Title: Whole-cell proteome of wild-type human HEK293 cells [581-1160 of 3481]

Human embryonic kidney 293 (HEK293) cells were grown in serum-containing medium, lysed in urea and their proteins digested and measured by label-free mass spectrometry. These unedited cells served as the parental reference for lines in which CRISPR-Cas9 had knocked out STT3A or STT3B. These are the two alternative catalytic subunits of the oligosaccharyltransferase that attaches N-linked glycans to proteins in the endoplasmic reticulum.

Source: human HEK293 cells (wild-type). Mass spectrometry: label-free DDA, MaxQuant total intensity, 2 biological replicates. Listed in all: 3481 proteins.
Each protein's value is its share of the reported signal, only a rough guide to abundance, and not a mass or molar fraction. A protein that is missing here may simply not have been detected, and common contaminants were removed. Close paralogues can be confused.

Gene	Share (%)	Seen in
ACP1	0.031	2/2
KRT19	0.03	2/2
SRSF9	0.03	2/2
GOT1	0.03	2/2
PDHB	0.03	2/2
FUBP3	0.03	2/2
NAA15	0.03	2/2
PSME3	0.03	2/2
PUF60	0.03	2/2
ACAT1	0.03	2/2
ACTR1A	0.03	2/2
SRM	0.03	2/2
TTLL12	0.03	2/2
PSMB4	0.03	2/2
GDI1	0.03	2/2
GLRX3	0.029	2/2
AASDHPPT	0.029	2/2
BZW1	0.029	2/2
ELOC	0.029	2/2
PPP2CA	0.029	2/2
SF3A3	0.029	2/2
DNAJC7	0.029	2/2
NSFL1C	0.029	2/2
ACTR3	0.029	2/2
HACD3	0.029	2/2
EIF6	0.029	2/2
HSD17B10	0.029	2/2
SRP14	0.028	2/2
ARPC4	0.028	2/2
VBP1	0.028	2/2
DSTN	0.028	2/2
DPYSL2	0.028	2/2
EIF4H	0.028	2/2
PSMD4	0.028	2/2
BCAP31	0.028	2/2
CDV3	0.028	2/2
RPL35	0.028	2/2
DLD	0.028	2/2
PIN4	0.028	2/2
MARCKSL1	0.027	2/2
ELAVL1	0.027	2/2
ALDOC	0.027	2/2
XRN2	0.027	2/2
DNAJC8	0.027	2/2
RBM14	0.027	2/2
MSH6	0.027	2/2
CPNE3	0.027	2/2
SSBP1	0.027	2/2
UQCRC1	0.027	2/2
PSMB5	0.027	2/2
DNAJA1	0.027	2/2
ADAR	0.027	2/2
TRA2B	0.027	2/2
RAP1B/RAP1BL	0.027	2/2
RCN2	0.026	2/2
EIF5B	0.026	2/2
PIN1	0.026	2/2
ETF1	0.026	2/2
MRE11	0.026	2/2
CSNK2A1/CSNK2A3	0.026	2/2
COPG1	0.026	2/2
MRPL12	0.026	2/2
SRP9	0.026	2/2
MCTS1	0.026	2/2
GCN1	0.026	2/2
ABCE1	0.026	2/2
TOP2A	0.026	2/2
NOP56	0.026	2/2
EIF2D	0.026	2/2
CARHSP1	0.026	2/2
HSD17B12	0.026	2/2
MAGOH/MAGOHB	0.026	2/2
CYCS	0.026	2/2
DBN1	0.026	2/2
DEK	0.025	2/2
DNMT1	0.025	2/2
NUDT21	0.025	2/2
RPA1	0.025	2/2
TPD52L2	0.025	2/2
RALY	0.025	2/2
USP14	0.025	2/2
UBQLN1	0.025	2/2
ZNF326	0.025	2/2
BAG2	0.025	2/2
TUBA1C	0.025	2/2
BRIX1	0.025	2/2
GARS1	0.025	2/2
MSH2	0.025	2/2
HK1	0.025	2/2
ACTR2	0.025	2/2
RAB11B/RAB11A	0.025	2/2
S100A10	0.025	2/2
PSMB7	0.025	2/2
RBM8A	0.025	2/2
EPB41L2	0.024	2/2
ANXA11	0.024	2/2
CTNND1	0.024	2/2
PSAT1	0.024	2/2
AIP	0.024	2/2
ARCN1	0.024	2/2
RANBP2	0.024	2/2
STOML2	0.024	2/2
EIF3H	0.024	2/2
SF3A2	0.024	2/2
NCBP1	0.024	2/2
DCTN1	0.024	2/2
MT-CO2	0.024	2/2
PLIN3	0.024	2/2
SNRPD1	0.024	2/2
SAE1	0.024	2/2
PDAP1	0.024	2/2
SMAP	0.024	2/2
CBX5	0.024	2/2
DAZAP1	0.024	2/2
ATP1B3	0.024	2/2
WDR1	0.023	2/2
PHPT1	0.023	2/2
RTRAF	0.023	2/2
AIFM1	0.023	2/2
ATP5PD	0.023	2/2
ESYT1	0.023	2/2
ADSS2	0.023	2/2
BTF3	0.023	2/2
CORO1C	0.023	2/2
TYMS	0.023	2/2
CSNK2B	0.023	2/2
MMUT	0.023	2/2
PDHA1	0.023	2/2
ATP6V1A	0.023	2/2
DDOST	0.023	2/2
HADH	0.023	2/2
ATXN10	0.023	2/2
EIF4B	0.022	2/2
ATP5PB	0.022	2/2
IDH2	0.022	2/2
HSPA4L	0.022	2/2
IGF2BP3	0.022	2/2
FDPS	0.022	2/2
COX5A	0.022	2/2
HSD17B4	0.022	2/2
CTNNA1	0.022	2/2
ERP29	0.022	2/2
WDR77	0.022	2/2
CDKN2A/CDKN2B	0.022	2/2
ECI1	0.022	2/2
PPP2CB	0.022	2/2
MAPK1	0.022	2/2
CD81	0.022	2/2
PITPNB	0.022	2/2
SF1	0.022	2/2
SARNP	0.021	2/2
NAXE	0.021	2/2
PGRMC1	0.021	2/2
PSIP1	0.021	2/2
RBM4	0.021	2/2
RPS15	0.021	2/2
HYOU1	0.021	2/2
AIMP1	0.021	2/2
BOLA2	0.021	2/2
KPNA4	0.021	2/2
ALDH9A1	0.021	2/2
PGM1	0.021	2/2
AP2A2	0.021	2/2
CUL4B	0.021	2/2
TSN	0.021	2/2
CNBP	0.021	2/2
CDC37	0.02	2/2
H1-10	0.02	2/2
ATOX1	0.02	2/2
LRRC47	0.02	2/2
TOMM40	0.02	2/2
ECPAS	0.02	2/2
RNPS1	0.02	2/2
CDC42	0.02	2/2
RPL36A/RPL36AL	0.02	2/2
NUP93	0.02	2/2
TCERG1	0.02	2/2
SEPTIN9	0.02	2/2
RRM2	0.02	2/2
PDCD4	0.02	2/2
DNAJA2	0.02	2/2
GTF2I	0.02	2/2
PRMT5	0.02	2/2
RRBP1	0.02	2/2
RECQL	0.02	2/2
HDAC2	0.02	2/2
CDC5L	0.019	2/2
PHF6	0.019	2/2
HADHB	0.019	2/2
PMPCA	0.019	2/2
NSF	0.019	2/2
EIF3K	0.019	2/2
SFXN1	0.019	2/2
DRG1	0.019	2/2
DDX18	0.019	2/2
UQCRH/UQCRHL	0.019	2/2
CAPNS1	0.019	2/2
SNRPE	0.019	2/2
NUP155	0.019	2/2
TBCB	0.019	2/2
ATP5F1C	0.019	2/2
RAB5C	0.019	2/2
ENSA	0.019	2/2
RLIG1	0.018	2/2
EIF4G2	0.018	2/2
SNRPB2	0.018	2/2
G3BP2	0.018	2/2
OXCT1	0.018	2/2
CORO1B	0.018	2/2
PPIH	0.018	2/2
GSS	0.018	2/2
XPO5	0.018	2/2
SBDS	0.018	2/2
RBM39	0.018	2/2
TXNRD1	0.018	2/2
DKC1	0.018	2/2
FARSA	0.018	2/2
UBXN1	0.018	2/2
LARP1	0.018	2/2
SMARCA5	0.018	2/2
PAIP1	0.018	2/2
PAK2	0.018	2/2
RPS27L	0.018	2/2
ABCF1	0.018	2/2
COPE	0.018	2/2
PSMD14	0.017	2/2
DSP	0.017	2/2
CAPN1	0.017	2/2
FTSJ3	0.017	2/2
PREP	0.017	2/2
CYFIP1	0.017	2/2
HCFC1	0.017	2/2
SNRPC	0.017	2/2
RPA3	0.017	2/2
DNAJB1	0.017	2/2
TXNL1	0.017	2/2
TES	0.017	2/2
STUB1	0.017	2/2
SLC3A2	0.017	2/2
PDCD6	0.017	2/2
DIAPH1	0.017	2/2
DDX6	0.017	2/2
UQCRC2	0.017	2/2
THOP1	0.017	2/2
VAT1	0.017	2/2
FKBP1A	0.017	1/2
DBNL	0.017	2/2
TOMM22	0.017	2/2
PLEC	0.017	2/2
SAR1A	0.017	2/2
CSTB	0.017	2/2
SRSF5	0.017	2/2
LETM1	0.016	2/2
CMBL	0.016	2/2
CCDC124	0.016	2/2
MAGED2	0.016	2/2
LAP3	0.016	2/2
CBX1	0.016	2/2
HNRNPH2	0.016	2/2
PSMB3	0.016	2/2
TCOF1	0.016	2/2
HMGN1	0.016	2/2
MKI67	0.016	2/2
TIMM44	0.016	2/2
SARS1	0.016	2/2
ATP5F1D	0.016	2/2
CAPN2	0.016	2/2
PPME1	0.016	2/2
MTA2	0.016	2/2
PFAS	0.016	2/2
WARS1	0.016	2/2
FXR1	0.016	2/2
PSME1	0.016	2/2
NMT1	0.016	2/2
PFDN6	0.016	2/2
TFAM	0.016	2/2
ERP44	0.015	2/2
ISYNA1	0.015	2/2
PPP1R14B	0.015	2/2
IDH3A	0.015	2/2
RAB2A/RAB2B	0.015	2/2
ARPC1A	0.015	2/2
PSMD10	0.015	2/2
HAT1	0.015	2/2
CNDP2	0.015	2/2
NAMPT	0.015	2/2
NCAPD2	0.015	2/2
METAP1	0.015	2/2
NOP2	0.015	2/2
LBR	0.015	2/2
PRKAR2A	0.015	2/2
U2AF1	0.015	2/2
CLINT1	0.015	2/2
FARSB	0.015	2/2
SRSF10	0.015	2/2
CHCHD2/CHCHD2P9	0.015	2/2
GRPEL1	0.015	2/2
TOMM70	0.015	2/2
DDX42	0.015	2/2
SMARCC2	0.015	2/2
ZNRD2	0.015	2/2
DPP3	0.015	2/2
TMED2	0.015	2/2
CNPY2	0.015	2/2
ANXA7	0.015	2/2
DYNLL1	0.015	2/2
GRWD1	0.015	2/2
BCCIP	0.015	2/2
XPOT	0.014	2/2
CMPK1	0.014	2/2
CYFIP2	0.014	2/2
GRB2	0.014	2/2
RAD50	0.014	2/2
CHMP4B	0.014	2/2
LRRC40	0.014	2/2
FLNC	0.014	2/2
PFKL	0.014	2/2
PPP6R3	0.014	2/2
APMAP	0.014	2/2
MRI1	0.014	2/2
GSR	0.014	2/2
RDX	0.014	2/2
LASP1	0.014	2/2
STAU1	0.014	2/2
GPX1	0.014	2/2
ATP5PO	0.014	2/2
ACTL6A	0.014	2/2
PCNP	0.014	2/2
BCAS2	0.014	2/2
CTBP2	0.014	2/2
ACOT9	0.014	2/2
XPO7	0.014	2/2
BLMH	0.014	2/2
LUC7L3	0.014	2/2
AKR1B1	0.014	2/2
COX6B1	0.014	2/2
CAT	0.014	2/2
PPP2R2A	0.014	2/2
IDH1	0.014	2/2
AP3B1	0.014	2/2
ERLIN2	0.014	2/2
RNPEP	0.014	2/2
PPP5C	0.014	2/2
SEPTIN11	0.014	2/2
UBE2V1	0.013	2/2
NEDD8	0.013	2/2
POLA1	0.013	2/2
ZC3H15	0.013	2/2
DDX46	0.013	2/2
CIRBP	0.013	2/2
CYB5B	0.013	2/2
NAA10	0.013	2/2
GNAI3	0.013	2/2
BTF3L4	0.013	2/2
ATP6V1B2	0.013	2/2
ALDH2	0.013	2/2
TFG	0.013	2/2
SMU1	0.013	2/2
G6PD	0.013	2/2
SRP68	0.013	2/2
PTPN11	0.013	2/2
PPIF	0.013	2/2
MTPN	0.013	2/2
GRSF1	0.013	2/2
TCEA1	0.013	2/2
DYNC1LI1	0.013	2/2
CCAR2	0.013	2/2
ARPC2	0.013	2/2
VARS1	0.013	2/2
SEC13	0.013	2/2
KPNA3	0.013	2/2
HMGB3	0.013	2/2
UBE2V2	0.013	1/2
ZMPSTE24	0.013	2/2
LMAN2	0.013	2/2
COTL1	0.013	2/2
PYGB	0.013	2/2
GNPDA1/GNPDA2	0.013	2/2
EHD1	0.013	2/2
TIAL1	0.013	2/2
MTREX	0.013	2/2
NDUFA4	0.013	2/2
KIFBP	0.013	2/2
EIF4A2	0.013	2/2
MPI	0.013	2/2
DYNC1I2	0.013	2/2
ATAD3A	0.012	2/2
VAPA	0.012	2/2
DCTPP1	0.012	2/2
RO60	0.012	2/2
DNPH1	0.012	2/2
RAB1A	0.012	2/2
FH	0.012	2/2
GPS1	0.012	2/2
SLC25A11	0.012	2/2
ADSL	0.012	2/2
POLA2	0.012	2/2
AFDN	0.012	2/2
EIF5	0.012	2/2
ENAH	0.012	2/2
ARPC3	0.012	2/2
UBE2K	0.012	2/2
AK1	0.012	2/2
HMGA1	0.012	2/2
STAG2	0.012	2/2
HMOX2	0.012	2/2
HDGFL2	0.012	2/2
KLC1	0.012	2/2
PMPCB	0.012	2/2
SH3GL1	0.012	2/2
RBM12	0.012	2/2
PGLS	0.012	2/2
NDUFA5	0.012	2/2
FAM98B	0.012	2/2
SUPV3L1	0.012	2/2
SSR4	0.012	2/2
TAF15	0.012	2/2
NNT	0.012	2/2
PGP	0.012	2/2
NAPA	0.012	2/2
MYDGF	0.011	2/2
SNRPG/SNRPGP15	0.011	2/2
COPS4	0.011	2/2
RAC3/RAC1/RAC2	0.011	2/2
DNM2	0.011	2/2
SPAG9	0.011	2/2
GRHPR	0.011	2/2
CPSF7	0.011	2/2
CSTF2	0.011	2/2
GFPT1	0.011	2/2
SCP2	0.011	2/2
TXLNA	0.011	2/2
CUL2	0.011	2/2
PDS5A	0.011	2/2
PRPF6	0.011	2/2
SGTA	0.011	2/2
CSTF1	0.011	2/2
MAD2L1	0.011	2/2
TMED10	0.011	2/2
NUP160	0.011	2/2
NUP205	0.011	2/2
H1-0	0.011	2/2
NUCB2	0.011	2/2
GAPVD1	0.011	2/2
UROD	0.011	2/2
NANS	0.011	2/2
TSNAX	0.011	2/2
NAA50	0.011	2/2
MRTO4	0.011	2/2
SERPINB6	0.011	2/2
KIF2A	0.011	2/2
ATP6V0D1	0.011	2/2
ARFGEF2/ARFGEF1	0.011	1/2
DNAJC9	0.011	2/2
CHLSN	0.011	2/2
CYC1	0.011	2/2
DENR	0.011	2/2
BAG6	0.011	2/2
CAST	0.011	2/2
TMEM109	0.011	2/2
ME2	0.011	2/2
MYG1	0.011	2/2
SNRPF	0.011	2/2
CHCHD3	0.011	2/2
DDX19A/DDX19B	0.011	2/2
NUP210	0.011	2/2
SKIC8	0.011	2/2
ACIN1	0.011	2/2
IDH3B	0.01	2/2
UBTF	0.01	2/2
PABPN1	0.01	2/2
PPA2	0.01	2/2
PNN	0.01	2/2
TMA7	0.01	2/2
ZNF207	0.01	2/2
EDC4	0.01	2/2
PPIL1	0.01	2/2
GRN	0.01	2/2
GTPBP4	0.01	2/2
STT3A	0.01	2/2
EIF2B2	0.01	2/2
SNX3	0.01	2/2
CFL2	0.01	2/2
SLC1A5	0.01	2/2
BZW2	0.01	2/2
NDUFA8	0.01	2/2
CLTA	0.01	2/2
TRIP13	0.01	2/2
CNP	0.01	2/2
NDUFS1	0.01	2/2
NUBP2	0.01	2/2
WDR5	0.01	2/2
NPM3	0.01	2/2
SNX2	0.01	2/2
MOV10	0.01	2/2
POLR2B	0.01	2/2
EMD	0.01	2/2
CNOT1	0.01	2/2
HDAC1	0.01	2/2
SNRNP40	0.01	2/2
ITGB1	0.01	2/2
SEPTIN6	0.01	2/2
ADISSP	0.01	2/2
AP2A1	0.01	2/2
MYCBP	0.01	2/2
DLAT	0.01	2/2
HYPK	0.01	2/2
S100A13	0.01	2/2
LAMP2	0.01	2/2
LUC7L	0.01	2/2
KPNA1	0.01	2/2
NIT2	0.01	2/2
SRP54	0.0099	2/2
PPP1CB	0.0099	2/2
PFDN5	0.0099	2/2
SLC16A1	0.0099	2/2
PGM3	0.0099	2/2
EPB41L3	0.0099	2/2
CRKL	0.0099	2/2
FKBP10	0.0099	2/2
PTPN1	0.0098	2/2
TBL3	0.0098	2/2
CCAR1	0.0098	2/2
SNRPA1	0.0098	2/2
GGCT	0.0097	2/2
CCDC47	0.0097	2/2
VPS26A	0.0097	2/2
NDUFS3	0.0097	2/2
EBNA1BP2	0.0097	2/2
EIF2B1	0.0096	2/2
TBRG4	0.0096	2/2
VPS29	0.0096	2/2
LSM2	0.0096	2/2
TECR	0.0096	2/2
WBP11	0.0096	2/2
LYAR	0.0096	2/2
WDR12	0.0096	2/2
RAE1	0.0095	2/2
MTCH2	0.0095	2/2
HEATR1	0.0095	2/2
FKBP5	0.0095	2/2
PSMD8	0.0095	2/2
SNU13	0.0095	2/2
UGGT1	0.0095	2/2
SH3BGRL	0.0094	2/2
CTSC	0.0094	2/2
TUBB4A	0.0094	2/2
EIF3J	0.0094	2/2
ARL3	0.0094	2/2
CLPP	0.0093	2/2
HM13	0.0093	2/2
SEH1L	0.0093	2/2
PSMD9	0.0093	2/2
CORO7	0.0093	2/2
NTPCR	0.0093	2/2
COX6C	0.0093	2/2
UMPS	0.0093	2/2
AP3D1	0.0093	2/2
PRRC2C	0.0092	2/2
NUCKS1	0.0092	2/2
IPO9	0.0092	2/2
EPHX1	0.0092	2/2
EIF2AK2	0.0091	2/2
CDC20	0.0091	1/2
PELP1	0.0091	2/2
MEX3D	0.0091	1/2
AP1G1	0.0091	2/2
CLNS1A	0.009	2/2
PSMD7	0.009	2/2
NUP133	0.009	2/2
HAGH	0.009	2/2
TOMM34	0.009	2/2
PRIM2	0.009	2/2
TUBB6	0.009	2/2
EIF1	0.009	2/2
MAP1B	0.0089	2/2
PPAT	0.0089	2/2
SLK	0.0089	2/2
TIMM13	0.0089	2/2
DARS2	0.0089	2/2